== Nuclear receptor-binding protein 2 (Nrbp2) in Rattus norvegicus ==

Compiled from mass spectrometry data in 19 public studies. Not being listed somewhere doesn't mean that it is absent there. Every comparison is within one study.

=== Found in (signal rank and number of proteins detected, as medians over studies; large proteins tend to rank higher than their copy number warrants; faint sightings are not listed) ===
• trigeminal ganglion; rank 1600 of 4800 (1 study)
• right atrium; rank 2100 of 5700 (1 study)
• left atrium; rank 2100 of 5600 (1 study)
• frontal cortex; rank 2400 of 6700 (1 study)
• cerebellar white matter; rank 2500 of 4900 (1 study)
• submandibular gland; rank 2400 of 4700 (1 study)
• right ventricle; rank 2600 of 5300 (1 study)
• hippocampus; rank 2700 of 5600 (5 studies, 2300 to 3100)
• heart; rank 2900 of 6400 (3 studies, 2900 to 3900)
• cerebellum molecular layer; rank 2700 of 5100 (1 study)
• neurointermediate lobe of pituitary; rank 3200 of 7400 (2 studies, 2900 to 3500)
• left ventricle; rank 2800 of 5400 (1 study)
• cortical neurons; rank 2800 of 4700 (1 study)
• medial prefrontal cortex; rank 2900 of 4500 (1 study)
• spinal cord; rank 3900 of 6700 (2 studies, 3200 to 4600)
• INS-1E cells; rank 5200 of 10000 (1 study)

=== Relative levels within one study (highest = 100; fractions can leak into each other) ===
• left atrium 100, right atrium 99, right ventricle 57, left ventricle 47
• fractions of INS-1E cells: cytoplasm 100, whole 49, membranes 12

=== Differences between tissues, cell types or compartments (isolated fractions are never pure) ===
• cytoplasm vs total lysate, in Rattus norvegicus INS-1E cells: 1.6× higher (n=3)
• membrane fraction vs total lysate, in Rattus norvegicus INS-1E cells: 4.8× lower (n=3)
• left atrium vs left ventricle, in heart tissue of rats: 2× higher (n=3)
• right atrium vs right ventricle, in heart tissue of rats: 1.6× higher (n=3)